== Tc00.1047053509647.13 (Uncharacterized protein) in Trypanosoma cruzi ==

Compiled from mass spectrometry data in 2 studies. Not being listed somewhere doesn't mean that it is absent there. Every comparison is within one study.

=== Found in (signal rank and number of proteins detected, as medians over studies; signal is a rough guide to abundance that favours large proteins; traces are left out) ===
- epimastigotes | rank 1200 of 7500 (1 study)
- cultured cells | rank 1300 of 1900 (1 study)
- trypomastigotes | rank 2400 of 3400 (1 study)